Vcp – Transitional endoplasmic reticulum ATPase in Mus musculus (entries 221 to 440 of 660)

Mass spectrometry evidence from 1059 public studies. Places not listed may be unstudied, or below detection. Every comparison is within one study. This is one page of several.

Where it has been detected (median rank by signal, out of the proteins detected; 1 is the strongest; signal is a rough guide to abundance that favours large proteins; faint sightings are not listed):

* metaphase II oocytes | #80 of 1600 (1 study)
* colon | #110 of 3300 (12 studies, middle half 78 to 150)
* colon (Mus musculus with Citrobacter rodentium) | #140 of 4700 (1 study)
* mIMCD-3 cells | #140 of 5100 (2 studies, 55 to 240)
* MH22a cells | #160 of 6300 (1 study)
* macrophages | #150 of 5500 (2 studies, 100 to 200)
* cancer-associated fibroblasts | #150 of 5500 (1 study)
* spinal cord | #120 of 3300 (6 studies, 88 to 210)
* microglia | #160 of 5600 (10 studies, middle half 140 to 250)
* dendritic cells | #49 of 560 (1 study)
* stomach | #180 of 7700 (3 studies, 180 to 260)
* MIN6 cells | #160 of 5600 (2 studies, 69 to 250)
* γδT17 cells | #160 of 6100 (1 study)
* glomerulus | #140 of 4200 (5 studies, 93 to 370)
* colonic mucus | #84 of 1500 (1 study)
* RAW264.7 cells | #140 of 3800 (6 studies, 60 to 260)
* AML12 cells | #140 of 4100 (3 studies, 51 to 240)
* liver-recruited macrophages | #150 of 4600 (1 study)
* striatum | #150 of 4700 (11 studies, middle half 130 to 200)
* right atrium | #170 of 5500 (2 studies, 82 to 250)
* BMA3.1A7 cells | #170 of 5500 (1 study)
* naive CD8+ T cells | #160 of 4700 (2 studies, 110 to 200)
* visceral adipose tissue | #180 of 6300 (2 studies, 58 to 300)
* colon enterocytes | #88 of 1500 (1 study)
* Hoxb8-derived macrophages | #160 of 5100 (2 studies, 160 to 170)
* corpus callosum | #160 of 5100 (2 studies, 110 to 220)
* paw skin | #190 of 6900 (2 studies, 160 to 220)
* kidney cortex | #96 of 1700 (2 studies, 77 to 120)
* mesangial cells | #140 of 3500 (1 study)
* liver | #160 of 4300 (99 studies, middle half 84 to 240)
* left atrium | #170 of 5300 (2 studies, 77 to 260)
* nucleus accumbens | #98 of 1700 (4 studies, 77 to 130)
* skeletal muscle | #130 of 3200 (17 studies, middle half 83 to 210)
* intestine | #180 of 6000 (4 studies, 77 to 420)
* gastric epithelial cells | #160 of 4400 (1 study)
* spinal cord macrophages | #220 of 8400 (1 study)
* Hoxb8-derived neutrophils | #150 of 3900 (1 study)
* nucleus pulposus | #160 of 4300 (1 study)
* immortalized bone marrow-derived macrophages | #160 of 4300 (4 studies, 150 to 250)
* kidney | #170 of 4600 (29 studies, middle half 110 to 210)
* cultured microglia | #210 of 7000 (1 study)
* cone photoreceptors | #84 of 1100 (1 study)
* rod photoreceptors | #82 of 1100 (1 study)
* IMG microglial cells | #220 of 7700 (2 studies, 220 to 230)
* C2C12 myotubes | #160 of 3800 (3 studies, 150 to 380)
* Hepa 1-6 cells | #200 of 6100 (2 studies, 67 to 340)
* jejunum | #170 of 4500 (4 studies, 42 to 360)
* Paneth cells (Mus musculus with Salmonella enterica) | #180 of 4600 (1 study)
* hypothalamus | #160 of 3900 (9 studies, middle half 140 to 220)
* Paneth cells | #180 of 4600 (1 study)
* astrocytes | #220 of 6800 (2 studies, 52 to 380)
* medial prefrontal cortex | #130 of 2400 (1 study)
* colon tuft cells | #77 of 830 (1 study)
* prostate | #150 of 3100 (2 studies)
* J774A.1 cells | #150 of 3200 (2 studies, 100 to 200)
* renal proximal tubule cells | #120 of 2000 (1 study)
* skin | #140 of 2600 (4 studies, 55 to 190)
* BV-2 cells | #220 of 6000 (5 studies, 120 to 320)
* forebrain excitatory neurons | #200 of 4700 (1 study)
* left ventricle | #200 of 4600 (7 studies, 100 to 300)
* marginal zone B cells | #200 of 4900 (1 study)
* splenic marginal zone B cells | #200 of 4900 (1 study)
* dentate gyrus granule cell layer | #180 of 3700 (1 study)
* extensor digitorum longus muscle | #170 of 3400 (2 studies, 80 to 260)
* heart infarct border zone | #160 of 2900 (1 study)
* subcutaneous adipose tissue | #240 of 6200 (2 studies, 120 to 360)
* Neuro-2a cells | #220 of 5200 (4 studies, 67 to 340)
* activated T cells | #140 of 2300 (1 study)
* adipose tissue | #240 of 6500 (1 study)
* kidney glomerulus | #280 of 8800 (1 study)
* saliva | #160 of 2700 (1 study)
* pancreas | #160 of 2700 (5 studies, 27 to 330)
* triceps brachii muscle | #140 of 2000 (1 study)
* frontal cortex | #200 of 4200 (3 studies, 160 to 240)
* ventral mesencephalon | #120 of 1500 (1 study)
* bone marrow-derived macrophages (Mus musculus with Mycobacterium avium) | #140 of 2100 (1 study)
* mammary tumor cells | #160 of 2800 (2 studies, 29 to 300)
* pancreatic cancer cells | #270 of 7100 (1 study)
* splenic red pulp macrophages | #260 of 6400 (1 study)
* medial forebrain bundle | #120 of 1500 (1 study)
* hematopoietic progenitor cells | #260 of 6600 (1 study)
* motor cortex | #150 of 2100 (1 study)
* synovial fluid | #140 of 2000 (1 study)
* leukemia stem cells | #250 of 6100 (2 studies, 170 to 340)
* Purkinje cells | #170 of 2600 (1 study)
* bone marrow stromal cells | #94 of 800 (1 study)
* dentate gyrus | #210 of 3800 (2 studies, 190 to 220)
* right ventricle | #230 of 4800 (4 studies, 120 to 290)
* brainstem | #240 of 5000 (2 studies, 140 to 340)
* periodontal ligament | #76 of 500 (1 study)
* muscle stem cells | #260 of 5900 (2 studies, 66 to 460)
* small cell lung cancer cells | #260 of 5700 (1 study)
* femur | #210 of 3700 (2 studies, 100 to 320)
* cerebellum | #210 of 3500 (12 studies, middle half 140 to 320)
* blood myeloid cells | #270 of 6000 (1 study)
* hippocampal CA pyramidal cell layer | #220 of 3800 (1 study)
* caudate putamen | #140 of 1500 (1 study)
* heart left ventricle | #180 of 2500 (8 studies, middle half 110 to 190)
* thoracic aorta | #240 of 4400 (2 studies, 210 to 260)
* Pfa1 embryonic fibroblasts | #160 of 1900 (1 study)
* pluripotent stem cells | #300 of 7000 (1 study)
* primary hepatocytes | #260 of 4900 (2 studies)
* gastrocnemius muscle | #200 of 2700 (7 studies, 82 to 330)
* soleus muscle | #220 of 3500 (8 studies, middle half 140 to 290)
* gonadal white adipose tissue | #120 of 1000 (1 study)
* aortic root | #190 of 2400 (1 study)
* small intestine epithelium | #260 of 4200 (2 studies, 250 to 260)
* bone marrow | #200 of 2600 (5 studies, 70 to 240)
* heart | #230 of 3300 (40 studies, middle half 140 to 270)
* cornea | #130 of 1000 (2 studies, 110 to 140)
* lung endothelial cells | #120 of 900 (1 study)
* intestinal epithelial cells | #340 of 7300 (1 study)
* cortex | #200 of 2500 (5 studies, 25 to 1800)
* ileum (Mus musculus with Schistosoma mansoni) | #130 of 1100 (1 study)
* skeletal muscle endothelial cells | #120 of 810 (1 study)
* myeloid-derived suppressor cells | #77 of 340 (1 study)
* brown adipose tissue | #260 of 3800 (12 studies, middle half 160 to 300)
* cornea (Mus musculus with Homo sapiens) | #120 of 830 (1 study)
* oocytes and preimplantation embryos | #220 of 2600 (1 study)
* aorta | #220 of 2800 (6 studies, 120 to 460)
* tibialis anterior muscle | #190 of 1900 (4 studies, 110 to 340)
* peritoneal macrophages | #360 of 6800 (1 study)
* muscle-tendon junction | #260 of 3400 (1 study)
* middle cerebral artery | #150 of 1100 (1 study)
* hepatocytes | #300 of 3900 (5 studies, 180 to 380)
* aortic arch | #200 of 1700 (3 studies, 77 to 260)
* cardiomyocytes | #200 of 1600 (4 studies, 130 to 350)
* J774A.1 macrophages | #50 of 98 (1 study)
* brain interstitial fluid | #110 of 510 (1 study)
* bone marrow myeloid cells | #89 of 300 (1 study)
* superior mesenteric artery | #260 of 2400 (1 study)
* kidney tubules | #420 of 6100 (2 studies, 380 to 460)
* heart endothelial cells | #160 of 820 (1 study)
* tendon | #270 of 2300 (3 studies, 110 to 300)
* bronchoalveolar lavage fluid | #190 of 1100 (3 studies, 95 to 260)
* PMJ2-R cells | #120 of 370 (1 study)
* trachea | #230 of 1300 (1 study)
* ear dermis | #290 of 2000 (1 study)
* intestinal dendritic cells | #160 of 580 (1 study)
* intestinal smooth muscle | #210 of 960 (1 study)
* tear fluid | #240 of 1300 (2 studies, 220 to 270)
* urinary catheter (Mus musculus with Enterococcus faecalis) | #80 of 140 (1 study)
* humerus | #110 of 240 (1 study)
* J774A.1 cells (Mus musculus with Mycobacterium smegmatis) | #150 of 430 (1 study)
* cerebral microvessels | #370 of 2300 (1 study)
* small mesenteric artery | #260 of 1100 (1 study)
* back skin dermis | #340 of 1900 (1 study)
* skeletal muscle fibers | #330 of 1500 (3 studies, 160 to 490)
* urine | #320 of 1300 (2 studies, 160 to 470)
* intestinal crypts | #550 of 3800 (2 studies, 410 to 680)
* intestinal crypt (Paneth cell-enriched) | #290 of 1000 (1 study)
* ascites | #360 of 1500 (2 studies, 220 to 490)
* cecal submucosal edema | #460 of 2100 (1 study)
* intestinal villus | #360 of 1000 (1 study)
* cerebrospinal fluid | #550 of 1900 (4 studies, 440 to 660)
* blood plasma | #390 of 840 (7 studies, 93 to 880)
* amniotic fluid | #330 of 530 (1 study)

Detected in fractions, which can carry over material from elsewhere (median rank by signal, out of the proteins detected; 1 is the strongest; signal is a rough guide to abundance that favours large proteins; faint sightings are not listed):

* cortical cultures, culture medium (Mus musculus with Human alphaherpesvirus 1) | #15 of 2600 (1 study)
* cortical cultures, culture medium | #16 of 2500 (1 study)
* liver, extracellular vesicles | #12 of 1400 (1 study)
* small intestinal epithelial cells, cytosol | #25 of 4900 (1 study)
* cortical neurons, membranes | #16 of 1900 (1 study)
* MC38 cells, culture medium | #17 of 1800 (1 study)
* small intestine, extracellular vesicles | #13 of 900 (1 study)
* SCLC cells, extracellular vesicles | #21 of 2300 (1 study)
* embryonic fibroblasts, membranes | #27 of 3700 (1 study)
* liver, post-nuclear supernatant | #30 of 3800 (1 study)
* pancreas, soluble fraction | #31 of 4000 (1 study)
* bone marrow c-Kit+ cells, culture medium | #18 of 1000 (1 study)
* embryonic fibroblasts, cytoplasm | #25 of 2000 (1 study)
* embryonic fibroblasts, chromatin gradient fraction 3 | #18 of 990 (1 study)
* MH-S cells, extracellular vesicles | #40 of 4300 (1 study)
* TKE2 cells, extracellular vesicles | #21 of 1200 (1 study)
* MC3T3-E1 osteoblasts, extracellular vesicles | #17 of 650 (1 study)
* testis, 80S ribosomes | #25 of 1400 (1 study)
* dermal microvascular endothelial cells, extracellular vesicles | #39 of 3300 (1 study)
* primary myoblasts, cytoplasm | #42 of 3800 (1 study)
* embryonic stem cells, cytosol | #44 of 3300 (1 study)
* astrocytes, culture medium | #48 of 3400 (1 study)
* bronchoalveolar lavage fluid, extracellular vesicles | #15 of 330 (1 study)
* gastrocnemius muscle, soluble fraction | #56 of 4300 (1 study)
* neocortex, 80S ribosomes | #41 of 2200 (1 study)
* macrophages, ribosomes | #34 of 1400 (1 study)
* C2C12 cells, cytoplasm | #75 of 6900 (1 study)
* AML12 cells, extracellular vesicles | #14 of 240 (1 study)
* Tm1 cells, culture medium | #28 of 940 (1 study)
* brain endothelial cells, extracellular vesicles | #69 of 4900 (1 study)
* cerebral cortex, cytosol | #89 of 8200 (1 study)
* Melan-a cells, culture medium | #29 of 850 (1 study)
* 4T1 cells, extracellular vesicles | #33 of 1100 (1 study)
* iKras PDAC cells, OOPS organic phase | #53 of 2600 (1 study)
* spinal cord, insoluble fraction | #64 of 3800 (1 study)
* cortical neuron soma, soma | #82 of 5800 (1 study)
* hepatocytes, culture medium | #40 of 1400 (1 study)
* hippocampus, cytosol | #97 of 7800 (1 study)
* 9091 pancreatic cancer cells, culture medium | #58 of 2700 (1 study)
* gonadal white adipocytes, culture medium | #94 of 6900 (1 study)
* C2C12 myotubes, culture medium | #42 of 1200 (1 study)
* pancreatic cancer cell lines, culture medium | #31 of 650 (1 study)
* cortical neuron neurites, neurites | #89 of 4500 (1 study)
* liver, cytoplasm | #110 of 6600 (1 study)
* MIN6 cells, culture medium | #45 of 1100 (1 study)
* bone marrow, cytoplasm | #120 of 7300 (1 study)
* bone marrow neutrophils, neutrophil extracellular traps (Mus musculus with SFTS virus) | #92 of 4200 (1 study)
* small intestinal epithelial cells, membranes | #120 of 6400 (1 study)
* retina outer nuclear layer, outer nuclear layer | #82 of 3200 (1 study)
* hepatic stellate cells, cytosol | #83 of 3100 (1 study)
* cancer-associated fibroblasts, culture medium | #88 of 3400 (1 study)
* brain, synaptoneurosomes | #100 of 4300 (1 study)
* 4T1 cells, small extracellular vesicles | #94 of 3300 (2 studies, 49 to 140)
* pancreatic cancer cells, culture medium | #87 of 2800 (1 study)
* retina, membranes | #110 of 4200 (1 study)
* 8661 pancreatic cancer cells, culture medium | #88 of 2600 (1 study)
* triceps brachii muscle, soluble fraction | #46 of 720 (1 study)
* embryonic fibroblasts, culture medium | #82 of 2300 (2 studies, 77 to 87)
* mesothelial cells, cytosol | #110 of 4200 (1 study)
* retina photoreceptor segments, photoreceptor segments | #95 of 3000 (1 study)
* hippocampus, FACS-sorted mossy fiber synaptosomes | #86 of 2400 (1 study)
* bone marrow neutrophils, neutrophil extracellular traps | #120 of 4600 (1 study)
* bone marrow-derived macrophages, culture medium | #62 of 1200 (1 study)